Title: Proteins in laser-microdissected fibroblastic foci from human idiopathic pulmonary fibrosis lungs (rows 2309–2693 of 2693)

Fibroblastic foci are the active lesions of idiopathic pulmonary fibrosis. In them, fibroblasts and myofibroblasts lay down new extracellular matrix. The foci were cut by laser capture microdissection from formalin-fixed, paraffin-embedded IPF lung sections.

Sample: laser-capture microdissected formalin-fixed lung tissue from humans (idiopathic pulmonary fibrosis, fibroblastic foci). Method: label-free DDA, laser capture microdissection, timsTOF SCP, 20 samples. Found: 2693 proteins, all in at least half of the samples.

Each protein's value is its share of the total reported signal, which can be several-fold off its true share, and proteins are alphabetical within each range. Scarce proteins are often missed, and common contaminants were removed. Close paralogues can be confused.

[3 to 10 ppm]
ABR
ACOT7
ACTN2
ADAM10
ADAMTS16
ADD2
ADGRE5
ADH1C
ADPRS
AFM
AGA
AGO1
AHSA1
AKAP13
ALOX5
ANG
ANK1
ANK3
ANKFY1
ANP32B
ANP32E
ANTXR1
AP3D1
AP3M1
APOC2
APOO
AQP5
ARAF
ARAP1
ARFIP1
ARHGAP25
ARHGAP35
ARHGEF1
ARHGEF6
ARHGEF7
ARL3
ARPC5L
ASL
ATAD3A
ATP6V1H
BLOC1S2
BOLA2
BPI
C11orf54
CA6
CAMK1D
CAMK2G
CAPNS2
CCAR1
CCDC93
CD109
CD14
CD36
CD55
CDC42EP1
CFAP20
CHMP4A
CILP
CISD2
CKM
CLIC6
CMAS
CNPY4
COBLL1
COL7A1
COPZ1
CORO2B
CRTAC1
CSNK2A1
CSPG4
CUL4B
CXCL13
CYBA
DAZAP1
DCAF7
DENND10P1
DGKA
DGLUCY
DHRS1
DHRS4
DNAAF1
DNAJB4
DNAJC3
DNPH1
DPYD
DSC2
EHD3
ELMO2
ELMOD2
ENG
ENOPH1
EPB41L1
ERAP2
F11R
F12
FARSA
FKBP8
FNBP1
G3BP2
GAK
GART
GCLM
GMDS
GMPS
GOLGA2
GOLM1
GPD1
GPKOW
GSDMD
GUSB
HMGN1
HTRA2
HTRA3
IDH3G
IFI30
IGF2BP2
IGHD
IGHV3-35
IGHV3-9
IGKV1-17
IGKV1D-33
IGLV3-19
IGLV8-61
IL37
ISLR
ITPA
KIF13B
KPNA1
KPNA6
LLGL2
LRRC15
LSM5
LSM8
LSS
LUC7L3
LUZP1
MAGED2
MAL2
MAP2
MAP2K1
MAP4K3
MAP4K4
MAP7D1
MAPK14
MBNL2
MMRN2
MMUT
MPP1
MPP7
MRE11
MTA2
MTX2
NCAM2
NCEH1
NCF2
NCF4
NDUFAB1
NDUFB10
NDUFS4
NDUFS6
NECAP2
NHERF2
NME3
NMI
NOTCH2
NSUN2
NUP54
OPTN
PAPSS1
PAWR
PCK2
PCNA
PCYT2
PDE3A
PDE5A
PIP4K2B
PITHD1
PITRM1
PLAA
PLCD1
PLEKHO2
PMPCA
POFUT1
POGLUT1
PON2
PPCS
PPME1
PPP4C
PRPF3
PRX
PSME3
PTGES
PTPRU
PXN
PYCR1
PYCR3
QNG1
RBBP7
RBM39
RDH14
RECK
RFTN1
RHEB
RPL36AL
RRAGC
RRM2B
S100A12
SAP18
SARG
SEC63
SEL1L
SEPHS1
SEPTIN10
SEPTIN8
SERPINB2
SF3B4
SKIC2
SKIC3
SLC35F6
SMAP
SMARCC2
SMU1
SNAPIN
SNF8
SNRPC
SNU13
SNW1
SPNS1
SPR
SQSTM1
SRRM1
SRRM2
SSRP1
ST6GALNAC1
STAT2
SUMO1
TACC1
TAP2
TBCD
TBL1XR1
TBXAS1
TCERG1
TGOLN2
THUMPD1
TIA1
TIGAR
TIPRL
TKFC
TM9SF2
TM9SF4
TMED1
TMED3
TMED5
TMEM119
TMEM126A
TMEM245
TMEM87B
TOP1
TP53I3
TPPP
TSN
U2SURP
UBE2K
UBE2L6
UBXN6
UCHL5
UFD1
VASN
VPS11
VPS18
VPS25
VPS33A
VPS4A
WAS
WASH3P
WBP2
WDR82
YAP1
YIF1A
YTHDF2
ZRANB2
ZZEF1

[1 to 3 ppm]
ABCA3
ABCD3
AHCYL2
ALOXE3
ARFGAP1
BACC1
BOK
C2
CC2D1A
CCS
CHMP2B
CKAP5
CLCC1
CLNS1A
CLPB
COPS8
CPE
CPM
CSNK1A1
CST4
CTBS
CTNNBL1
CUTA
CYP20A1
DNAJC7
DNAJC9
DRAP1
EFR3A
EIF4G3
EMC2
EML3
EXOC8
FBL
FBN3
FECH
FIP1L1
GIPC1
GLUL
GNL1
GYS1
HPCAL1
IGHV1-2
IGHV3-13
IL18
ISOC1
ITGB6
LAMC2
LGALS9
LGALSL
LPCAT3
LSM12
MAN2B2
MAPKAPK2
MARK2
MCCC1
MUC7
MX1
MYCBP
NCOR1
NOP56
NR3C1
NUP205
NXN
OSBPL8
OSGEP
P3H3
PKP2
PLEKHF1
PROS1
PRPF31
PRPF40A
PSMD10
RABIF
RAD23A
RBM17
RHOT2
RNASE2
RPS27L
RTN1
SCRIB
SEC24A
SEMA3B
SERPINA5
SF3B6
SFTPD
SGPL1
SKIC8
SRSF10
STAT6
STX5
STXBP3
SYVN1
THOP1
THYN1
TMEM205
TST
UAP1
UBE2L3
UBE4A
VPS26C
WDR13
WNK1

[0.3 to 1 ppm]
RHOT1